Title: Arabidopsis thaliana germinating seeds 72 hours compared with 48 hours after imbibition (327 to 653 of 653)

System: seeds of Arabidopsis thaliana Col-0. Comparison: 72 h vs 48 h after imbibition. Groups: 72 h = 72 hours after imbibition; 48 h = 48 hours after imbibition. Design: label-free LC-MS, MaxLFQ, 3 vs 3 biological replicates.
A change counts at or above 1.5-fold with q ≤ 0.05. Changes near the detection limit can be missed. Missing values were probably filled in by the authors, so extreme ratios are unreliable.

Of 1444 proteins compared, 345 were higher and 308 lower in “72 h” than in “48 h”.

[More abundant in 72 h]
Gene name	Name	Fold	Replicates agreeing
SCPL26	Serine carboxypeptidase-like 26	3.1×	3/3
AT4G38220	Aminoacylase-1	3.1×	3/3
At1g62780	Dimethylallyl, adenosine tRNA methylthiotransferase	3×	3/3
PPD3	PsbP domain-containing protein 3, chloroplastic	3×	3/3
COR47	Dehydrin COR47	3×	3/3
LHB1B1	Chlorophyll a-b binding protein, chloroplastic	3×	3/3
PER44	Peroxidase 44	3×	3/3
RPS1	Small ribosomal subunit protein bS1c	3×	3/3
LSM4	Sm-like protein LSM4	2.9×	3/3
At3g44620	acid phosphatase	2.9×	3/3
ERD15	Protein EARLY RESPONSIVE TO DEHYDRATION 15	2.9×	3/3
SCPL25	Serine carboxypeptidase-like 25	2.9×	3/3
PDF1B	Peptide deformylase 1B, chloroplastic/mitochondrial	2.9×	3/3
NTRC	NADPH-dependent thioredoxin reductase 3	2.8×	3/3
RPS13	Small ribosomal subunit protein uS13c	2.8×	3/3
PETs	Polyprotein of EF-Ts, chloroplastic	2.8×	3/3
CLPT1	ATP-dependent Clp protease ATP-binding subunit CLPT1, chloroplastic	2.8×	3/3
At4g29120	Probable 3-hydroxyisobutyrate dehydrogenase-like 1, mitochondrial	2.8×	3/3
BCA5	Beta carbonic anhydrase 5, chloroplastic	2.8×	3/3
RANBP1A	Ran-binding protein 1 homolog a	2.8×	3/3
NTR2	Thioredoxin reductase 2	2.8×	3/3
TL29	Thylakoid lumenal 29 kDa protein, chloroplastic	2.8×	3/3
GAPB	Glyceraldehyde-3-phosphate dehydrogenase GAPB, chloroplastic	2.8×	3/3
AT3G52880	Probable monodehydroascorbate reductase, cytoplasmic isoform 3	2.7×	3/3
RPS17	Small ribosomal subunit protein uS17c	2.7×	3/3
At1g14810	aspartate-semialdehyde dehydrogenase	2.7×	3/3
CPN10-2	10 kDa chaperonin 2, chloroplastic	2.7×	3/3
PGK1	Phosphoglycerate kinase 1, chloroplastic	2.7×	3/3
CPN20	20 kDa chaperonin, chloroplastic	2.7×	3/3
rps15	Small ribosomal subunit protein uS15c	2.7×	3/3
GSDA	Guanosine deaminase	2.7×	3/3
SPP2	Probable sucrose-phosphatase 2	2.7×	3/3
GLO2	Glycolate oxidase 2	2.7×	3/3
DJA5	AT4g39960/T5J17_130	2.6×	3/3
TIG	Trigger factor-like protein TIG, Chloroplastic	2.6×	3/3
CP33C	RNA-binding (RRM/RBD/RNP motifs) family protein	2.6×	3/3
rpl14	Large ribosomal subunit protein uL14c	2.6×	3/3
FIP1	GEM-like protein 1	2.6×	3/3
NTF2A	Nuclear transport factor 2A	2.6×	3/3
AT4G35450	Ankyrin repeat domain-containing protein 2	2.6×	3/3
rpl2-A	Large ribosomal subunit protein uL2cz/uL2cy	2.6×	3/3
SCPL49	Serine carboxypeptidase-like 49	2.6×	3/3
CLPT2	ATP-dependent Clp protease ATP-binding subunit CLPT2, chloroplastic	2.6×	3/3
At1g04420	NAD(P)-linked oxidoreductase superfamily protein	2.6×	3/3
RBCS-1B	Ribulose bisphosphate carboxylase small subunit 1B, chloroplastic	2.6×	3/3
At5g12110	Elongation factor 1-beta 1	2.6×	3/3
SUMO1	Small ubiquitin-related modifier 1	2.6×	3/3
CHLD	Magnesium-chelatase subunit ChlD, chloroplastic	2.6×	3/3
RPI3	Probable ribose-5-phosphate isomerase 3, chloroplastic	2.6×	3/3
RPL35A	Large ribosomal subunit protein uL29z	2.5×	3/3
ML3	MD-2-related lipid-recognition protein 3	2.5×	3/3
ACR12	ACT domain-containing protein ACR12	2.5×	3/3
EXA1	Protein ESSENTIAL FOR POTEXVIRUS ACCUMULATION 1	2.5×	3/3
AT5G51120	Polyadenylate-binding protein 1	2.5×	3/3
NTF2	Nuclear transport factor 2	2.5×	3/3
UBC36	Ubiquitin-conjugating enzyme E2 36	2.5×	3/3
GSTF7	Glutathione S-transferase F7	2.5×	3/3
F7A7.17	Light-inducible protein ATLS1	2.5×	3/3
OMT1	Flavone 3'-O-methyltransferase 1	2.5×	3/3
AT3G47800	Aldose 1-epimerase	2.5×	3/3
AT3G52750	Cell division protein FtsZ homolog 2-2, chloroplastic	2.4×	3/3
HPR	Glycerate dehydrogenase HPR, peroxisomal	2.4×	3/3
TUFA	Elongation factor Tu, chloroplastic	2.4×	3/3
CLPP4	ATP-dependent Clp protease proteolytic subunit 4, chloroplastic	2.4×	3/3
At5g02240	Uncharacterized protein At5g02240	2.4×	3/3
PHOT1	Phototropin-1	2.4×	3/3
CPN60A1	Chaperonin 60 subunit alpha 1, chloroplastic	2.4×	3/3
AT4G20260	Plasma membrane-associated cation-binding protein 1	2.4×	3/3
GSTF8	Glutathione S-transferase F8, chloroplastic	2.4×	3/3
CLPR4	ATP-dependent Clp protease proteolytic subunit-related protein 4, chloroplastic	2.4×	3/3
FKBP15-2	Peptidyl-prolyl cis-trans isomerase FKBP15-2	2.3×	3/3
SSU1	3-isopropylmalate dehydratase small subunit 1	2.3×	3/3
MLP28	MLP-like protein 28	2.3×	3/3
CAD9	Probable cinnamyl alcohol dehydrogenase 9	2.3×	3/3
At2g37660	Uncharacterized protein At2g37660, chloroplastic	2.3×	3/3
BGLU23	Beta-glucosidase 23	2.3×	3/3
VLN4	Villin-4	2.3×	3/3
CYSC1	Bifunctional L-3-cyanoalanine synthase/cysteine synthase C1, mitochondrial	2.3×	3/3
VHA-E1	V-type proton ATPase subunit E1	2.3×	3/3
At3g49470	Nascent polypeptide-associated complex subunit alpha-like protein 2	2.3×	3/3
CP29B	RNA-binding protein CP29B, chloroplastic	2.2×	3/3
MBG8.2	At5g54760	2.2×	3/3
HSP70-7	Heat shock 70 kDa protein 7, chloroplastic	2.2×	3/3
CML13	Probable calcium-binding protein CML13	2.2×	3/3
RPS16-1	Small ribosomal subunit protein bS16cy	2.2×	3/3
JAL34	Jacalin-related lectin 34	2.2×	3/3
PRF1	Profilin-1	2.2×	3/3
AIG2B	Protein AIG2 B	2.2×	3/3
RPL27	Large ribosomal subunit protein bL27c	2.2×	3/3
FQR1	NAD(P)H dehydrogenase (quinone) FQR1	2.2×	3/3
CAC3	Acetyl-coenzyme A carboxylase carboxyl transferase subunit alpha, chloroplastic	2.2×	3/3
At5g09620	Gb|AAD14519.1	2.1×	3/3
APX1	L-ascorbate peroxidase 1, cytosolic	2.1×	3/3
AT1G56190	Phosphoglycerate kinase	2.1×	3/3
rbcL	Ribulose bisphosphate carboxylase large chain	2.1×	3/3
YCF54	Protein YCF54, chloroplastic	2.1×	3/3
SCP2	Sterol carrier protein 2	2.1×	3/3
PTAC12	Protein PLASTID TRANSCRIPTIONALLY ACTIVE 12, chloroplastic	2.1×	3/3
MDAR2	Monodehydroascorbate reductase 2	2.1×	3/3
CPN60B2	Chaperonin 60 subunit beta 2, chloroplastic	2.1×	3/3
CP29A	29 kDa ribonucleoprotein, chloroplastic	2.1×	3/3
SQD1	UDP-sulfoquinovose synthase, chloroplastic	2.1×	3/3
AT3G20390	Reactive Intermediate Deaminase A, chloroplastic	2.1×	3/3
GAPA1	Glyceraldehyde-3-phosphate dehydrogenase GAPA1, chloroplastic	2.1×	3/3
RPS15D	Small ribosomal subunit protein uS19x	2×	3/3
TIM	Triosephosphate isomerase, chloroplastic	2×	3/3
F9D12.8	F9D12.8 protein	2×	3/3
HMGB2	High mobility group B protein 2	2×	3/3
PRXIIE	Peroxiredoxin-2E, chloroplastic	2×	3/3
At3g21140	Pyridoxamine 5'-phosphate oxidase family protein	2×	3/3
T12E18_90	AT3g54400/T12E18_90	2×	3/3
SDIRIP1	4a-hydroxytetrahydrobiopterin dehydratase	2×	3/3
PER71	Peroxidase 71	2×	3/3
AT4G08390	L-ascorbate peroxidase S, chloroplastic/mitochondrial	2×	3/3
CP33	RNA-binding protein CP33, chloroplastic	2×	3/3
Y14	RNA-binding protein Y14	2×	3/3
OVA6	Proline--tRNA ligase, chloroplastic/mitochondrial	1.9×	3/3
AT5G35360	Biotin carboxylase, chloroplastic	1.9×	3/3
RPL18	Large ribosomal subunit protein uL18c	1.9×	3/3
At1g33040	Nascent polypeptide-associated complex subunit alpha-like protein 5	1.9×	3/3
GSA1	Glutamate-1-semialdehyde 2,1-aminomutase 1, chloroplastic	1.9×	3/3
AILP1	Aluminum induced protein with YGL and LRDR motifs	1.9×	3/3
PAP3	Probable plastid-lipid-associated protein 3, chloroplastic	1.9×	3/3
RD21A	Cysteine proteinase RD21A	1.9×	3/3
FD1	Ferredoxin-1, chloroplastic	1.9×	3/3
AT3G23490	Cyanate hydratase	1.9×	3/3
CLPC1	Chaperone protein ClpC1, chloroplastic	1.9×	3/3
BCA4	Beta carbonic anhydrase 4	1.9×	3/3
At5g39570	Uncharacterized protein At5g39570	1.9×	3/3
PBA1	Proteasome subunit beta type-6	1.9×	3/3
ENODL2	Early nodulin-like protein 2	1.9×	3/3
METK3	S-adenosylmethionine synthase 3	1.9×	3/3
PATL2	Patellin-2	1.8×	3/3
RPL22C	Large ribosomal subunit protein eL22y	1.8×	3/3
MQD19.19	Aluminum induced protein with YGL and LRDR motifs	1.8×	3/3
PRF2	Profilin-2	1.8×	3/3
AT4G10480	Nascent polypeptide-associated complex subunit alpha-like protein 4	1.8×	3/3
TGG1	Myrosinase 1	1.8×	3/3
GLYR2	Glyoxylate/succinic semialdehyde reductase 2, chloroplastic	1.8×	3/3
BAS1	2-Cys peroxiredoxin BAS1, chloroplastic	1.8×	3/3
LAP2	Leucine aminopeptidase 2, chloroplastic	1.8×	3/3
GRXS12	Monothiol glutaredoxin-S12, chloroplastic	1.8×	3/3
HSP70-6	Heat shock 70 kDa protein 6, chloroplastic	1.8×	3/3
OASB	Cysteine synthase, chloroplastic/chromoplastic	1.7×	3/3
EIF(ISO)4E	Eukaryotic translation initiation factor isoform 4E	1.7×	3/3
AT3G62030	Peptidyl-prolyl cis-trans isomerase	1.7×	3/3
MSR4	Peptide methionine sulfoxide reductase A4, chloroplastic	1.7×	3/3
RPS28A	Small ribosomal subunit protein eS28z/eS28y	1.7×	3/3
OASA1	Cysteine synthase 1	1.7×	3/3
NIT1	Nitrilase 1	1.7×	3/3
RPS28C	Small ribosomal subunit protein eS28x	1.7×	3/3
LTA2	Dihydrolipoyllysine-residue acetyltransferase component 4 of pyruvate dehydrogenase complex, chloroplastic	1.7×	3/3
AT3G04610	Flowering locus K homology domain	1.7×	3/3
CPN60B1	Chaperonin 60 subunit beta 1, chloroplastic	1.7×	3/3
RPL10	Large ribosomal subunit protein uL10c	1.7×	3/3
GSTU19	Glutathione S-transferase U19	1.7×	3/3
TKL-1	Transketolase-1, chloroplastic	1.7×	3/3
UP3	Stress-response A/B barrel domain-containing protein UP3	1.7×	3/3
PNSL5	Photosynthetic NDH subunit of lumenal location 5, chloroplastic	1.7×	3/3
AT5G58330	Malate dehydrogenase	1.6×	3/3
ANN1	Annexin D1	1.6×	3/3
RFC3	Protein REGULATOR OF FATTY ACID COMPOSITION 3, chloroplastic	1.6×	3/3
HOL1	Thiocyanate methyltransferase 1	1.6×	3/3
PAB1	Proteasome subunit alpha type-2-A	1.6×	3/3
PGM1	2,3-bisphosphoglycerate-independent phosphoglycerate mutase 1	1.6×	3/3
AT2G42590	14-3-3-like protein GF14 mu	1.6×	3/3
HINT1	Adenylylsulfatase HINT1	1.6×	3/3
AT1G35160	14-3-3-like protein GF14 phi	1.6×	3/3
AT3G03250	Probable UTP--glucose-1-phosphate uridylyltransferase 2	1.6×	3/3
MTHFR1	Methylenetetrahydrofolate reductase (NADH) 1	1.6×	3/3
At5g47030	ATP synthase subunit delta', mitochondrial	1.6×	3/3
HTR2	Histone H3.1	1.6×	3/3
AT4G31990	Aspartate aminotransferase	1.5×	3/3
SBT1.4	Subtilisin-like protease SBT1.4	1.5×	3/3
CPN10	10 kDa chaperonin, mitochondrial	1.5×	3/3
TCTP1	Translationally-controlled tumor protein 1	1.5×	3/3
CYS4	Cysteine proteinase inhibitor 4	1.5×	3/3
RPL14B	Large ribosomal subunit protein eL14y	1.5×	3/3
MUR1	GDP-mannose 4,6 dehydratase 2	1.5×	3/3
MSD1	Superoxide dismutase [Mn] 1, mitochondrial	1.5×	3/3
AKR2B	Ankyrin repeat domain-containing protein 2B	1.5×	3/3
AT4G39200	40S ribosomal protein S25-4	1.5×	3/3

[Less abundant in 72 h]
Symbol	Name	Fold	Replicates agreeing
At1g52740	Probable histone H2A variant 3	2.4×	3/3
MLP3	Major latex protein type3	2.3×	3/3
AT1G50200	Alanine--tRNA ligase	2.3×	3/3
CHC2	Clathrin heavy chain 2	2.3×	3/3
SPDSYN2	Spermidine synthase 2	2.3×	3/3
CCT7	T-complex protein 1 subunit eta	2.3×	3/3
CYFBP	Fructose-1,6-bisphosphatase, cytosolic	2.3×	3/3
NSN1	Guanine nucleotide-binding protein-like NSN1	2.3×	3/3
AT4G04460	Aspartic proteinase A3	2.3×	3/3
ECP63	Late embryogenesis abundant protein ECP63	2.3×	3/3
SCPL44	Serine carboxypeptidase-like 44	2.3×	3/3
PCK1	Phosphoenolpyruvate carboxykinase (ATP) 1	2.3×	3/3
RGP2	UDP-arabinopyranose mutase 2	2.3×	3/3
NMT1	Glycylpeptide N-tetradecanoyltransferase 1	2.2×	3/3
HSP70-4	Heat shock 70 kDa protein 4	2.2×	3/3
ATJ3	Chaperone protein dnaJ 3	2.2×	3/3
ACX3	Acyl-coenzyme A oxidase 3, peroxisomal	2.2×	3/3
At4g09670	Uncharacterized oxidoreductase At4g09670	2.2×	3/3
At1g09640	Probable elongation factor 1-gamma 1	2.2×	3/3
CRD	12S seed storage protein CRD	2.2×	3/3
MLP2	Major latex homologue type2	2.1×	3/3
GDH1	Glutamate dehydrogenase 1	2.1×	3/3
MLP1	At1g14950/F10B6_18	2.1×	3/3
RPT1A	26S proteasome regulatory subunit 7 homolog A	2.1×	3/3
CSY4	Citrate synthase 4, mitochondrial	2.1×	3/3
AT1G47540	Defensin-like protein 192	2.1×	3/3
TKL-2	Transketolase-2, chloroplastic	2.1×	3/3
At2g28490	Vicilin-like seed storage protein At2g28490	2.1×	3/3
At3g17520	Late embryogenesis abundant protein (LEA) family protein	2.1×	3/3
bVPE	Vacuolar-processing enzyme beta-isozyme	2.1×	3/3
At2g18540	Vicilin-like seed storage protein At2g18540	2×	3/3
RPS3AA	Small ribosomal subunit protein eS1z	2×	3/3
LOS1	Elongation factor 2	2×	3/3
LPD2	Dihydrolipoyl dehydrogenase 2, chloroplastic	2×	3/3
AT5G42080	Dynamin-related protein 1A	2×	3/3
At3g13860	Chaperonin CPN60-like 2, mitochondrial	2×	3/3
At5g19440	At5g19440	2×	3/3
AT2G42500	Serine/threonine-protein phosphatase	2×	3/3
CATHB3	Cathepsin B-like protease 3	2×	3/3
APA1	Aspartic proteinase A1	2×	3/3
POP2	Gamma-aminobutyrate transaminase POP2, mitochondrial	2×	3/3
ARF2-A	ADP-ribosylation factor 2-A	2×	3/3
TIF3E1	Eukaryotic translation initiation factor 3 subunit E	2×	3/3
NSP5	Thiohydroximate-O-sulfate sulfur/sulfate-lyase (nitrile-forming) NSP5	1.9×	3/3
VHA-C	V-type proton ATPase subunit C	1.9×	3/3
RPN9B	26S proteasome non-ATPase regulatory subunit 13 homolog B	1.9×	3/3
HSP90-1	Heat shock protein 90-1	1.9×	3/3
NUDT3	Nudix hydrolase 3	1.9×	3/3
ALDH2B4	Aldehyde dehydrogenase family 2 member B4, mitochondrial	1.9×	3/3
SHM3	Serine hydroxymethyltransferase 3, chloroplastic	1.9×	3/3
UBA1	Ubiquitin-activating enzyme E1 1	1.9×	3/3
CAD1	Probable cinnamyl alcohol dehydrogenase 1	1.9×	3/3
AT5G11200	DEAD-box ATP-dependent RNA helicase 56	1.9×	3/3
AT3G63460	Protein transport protein SEC31 homolog B	1.9×	3/3
At5g01670	At5g01670	1.9×	3/3
TUBB3	Tubulin beta-3 chain	1.9×	3/3
MDB19.5	Alpha/beta-Hydrolases superfamily protein	1.9×	3/3
DJ1B	Protein DJ-1 homolog B	1.9×	3/3
UBP6	Ubiquitin carboxyl-terminal hydrolase 6	1.9×	3/3
CLPB1	Chaperone protein ClpB1	1.9×	3/3
TRA2	Aldolase-type TIM barrel family protein	1.9×	3/3
AT3G44750	Histone deacetylase HDT1	1.9×	3/3
At2g21250	NAD(P)-linked oxidoreductase superfamily protein	1.9×	3/3
RPS5A	Small ribosomal subunit protein uS7z	1.8×	3/3
CCT6A	T-complex protein 1 subunit zeta 1	1.8×	3/3
ASP3	Aspartate aminotransferase 3, chloroplastic	1.8×	3/3
At4g36195	Prolyl carboxypeptidase like protein	1.8×	3/3
AT3G62120	Class II aaRS and biotin synthetases superfamily protein	1.8×	3/3
IIL1	3-isopropylmalate dehydratase large subunit, chloroplastic	1.8×	3/3
GRXC1	Glutaredoxin-C1	1.8×	3/3
CDC48A	Cell division control protein 48 homolog A	1.8×	3/3
CRL1	NAD(P)-binding Rossmann-fold superfamily protein	1.8×	3/3
FLA1	Fasciclin-like arabinogalactan protein 1	1.8×	3/3
NUCL1	Nucleolin 1	1.8×	3/3
At4g24830	Argininosuccinate synthase, chloroplastic	1.8×	3/3
HSP90-6	Heat shock protein 90-6, mitochondrial	1.8×	3/3
XYLA	Xylose isomerase	1.8×	3/3
GDH2	Glutamate dehydrogenase 2	1.8×	3/3
ACX1	Peroxisomal acyl-coenzyme A oxidase 1	1.8×	3/3
IDH1	Isocitrate dehydrogenase [NAD] regulatory subunit 1, mitochondrial	1.8×	3/3
AAE3	Oxalate--CoA ligase	1.8×	3/3
RPL7B	Large ribosomal subunit protein uL30y	1.8×	3/3
At2g40290	At2g40290	1.8×	3/3
At3g11930	Adenine nucleotide alpha hydrolases-like superfamily protein	1.7×	3/3
TS1	Threonine synthase 1, chloroplastic	1.7×	3/3
PGD1	6-phosphogluconate dehydrogenase, decarboxylating 1, chloroplastic	1.7×	3/3
CSY2	Citrate synthase 2, peroxisomal	1.7×	3/3
RPS3AB	Small ribosomal subunit protein eS1y	1.7×	3/3
RPS4A	Small ribosomal subunit protein eS4z	1.7×	3/3
RPT5A	26S proteasome regulatory subunit 6A homolog A	1.7×	3/3
At3g53040	Late embryogenesis abundant protein At3g53040	1.7×	3/3
FDH1	Formate dehydrogenase, chloroplastic/mitochondrial	1.7×	3/3
CYCLASE1	Cyclase-like protein 1	1.7×	3/3
TUBA3	Tubulin alpha-3 chain	1.7×	3/3
RPE	Ribulose-5-phosphate-3-epimerase, chloroplastic	1.7×	3/3
AER	NADPH-dependent oxidoreductase 2-alkenal reductase	1.7×	3/3
RPL18AB	Large ribosomal subunit protein eL20y	1.7×	3/3
PER1	1-Cys peroxiredoxin PER1	1.7×	3/3
HSP70-1	Heat shock 70 kDa protein 1	1.7×	3/3
RPL13AB	Large ribosomal subunit protein uL13y	1.7×	3/3
At2g21390	Coatomer subunit alpha-2	1.7×	3/3
TIF3A1	Eukaryotic translation initiation factor 3 subunit A	1.7×	3/3
HPR2	Glyoxylate/hydroxypyruvate reductase A HPR2	1.7×	3/3
ECT2	YTH domain-containing family protein	1.7×	3/3
RPL19A	Large ribosomal subunit protein eL19x	1.7×	3/3
AT2G33210	Chaperonin CPN60-like 1, mitochondrial	1.7×	3/3
SPDSYN1	Spermidine synthase 1	1.7×	3/3
HSP90-2	Heat shock protein 90-2	1.7×	3/3
CEQORH	Chloroplast envelope quinone oxidoreductase homolog	1.6×	3/3
USP	Adenine nucleotide alpha hydrolases-like superfamily protein	1.6×	3/3
AT4G25340	Peptidyl-prolyl cis-trans isomerase	1.6×	3/3
AT1G63770	Puromycin-sensitive aminopeptidase	1.6×	3/3
RH38	DEAD-box ATP-dependent RNA helicase 38	1.6×	3/3
MXA21.17	Bifunctional inhibitor/lipid-transfer protein/seed storage 2S albumin superfamily protein	1.6×	3/3
XYL1	Alpha-xylosidase 1	1.6×	3/3
At4g36700	Vicilin-like seed storage protein At4g36700	1.6×	3/3
At2g44050	6,7-dimethyl-8-ribityllumazine synthase, chloroplastic	1.6×	3/3
RGP1	UDP-arabinopyranose mutase 1	1.6×	3/3
AGP31	Non-classical arabinogalactan protein 31	1.6×	3/3
MLS	Malate synthase	1.6×	3/3
EIF2	protein-synthesizing GTPase	1.6×	3/3
ACO3	Aconitate hydratase 3, mitochondrial	1.6×	3/3
At5g14450	GDSL esterase/lipase At5g14450	1.6×	3/3
AT4G19410	Pectin acetylesterase 7	1.6×	3/3
RPS23B	Small ribosomal subunit protein uS12y	1.6×	3/3
PAP85	Vicilin-like seed storage protein At3g22640	1.6×	3/3
HSP17.7	17.7 kDa class II heat shock protein	1.6×	3/3
PER12	Peroxidase 12	1.6×	3/3
CXE13	Probable carboxylesterase 13	1.6×	3/3
ACT7	Actin-7	1.6×	3/3
At1g29880	Glycine--tRNA ligase, mitochondrial 1	1.6×	3/3
GCP1	Germination-specific cysteine protease 1	1.6×	3/3
IDH5	Isocitrate dehydrogenase [NAD] catalytic subunit 5, mitochondrial	1.5×	3/3
ARP1	Large ribosomal subunit protein uL3z	1.5×	3/3
EIF(ISO)4G1	Eukaryotic translation initiation factor isoform 4G-1	1.5×	3/3
EIF6-2	Eukaryotic translation initiation factor 6-2	1.5×	3/3
DAP1	AT5g60160/f15l12_20	1.5×	3/3
ASP2	Aspartate aminotransferase, cytoplasmic isozyme 1	1.5×	3/3
RPS15AA	Small ribosomal subunit protein uS8z/uS8w	1.5×	3/3
At2g34700	Pollen Ole e 1 allergen and extensin family protein	1.5×	3/3
ENO1	Enolase 1, chloroplastic	1.5×	3/3
OBAP2A	Oil body-associated protein 2A	1.5×	3/3
RPP2A	Large ribosomal subunit protein P2z	1.5×	3/3
MFP2	Peroxisomal fatty acid beta-oxidation multifunctional protein MFP2	1.5×	3/3
At5g44310	Late embryogenesis abundant protein (LEA) family protein	1.5×	3/3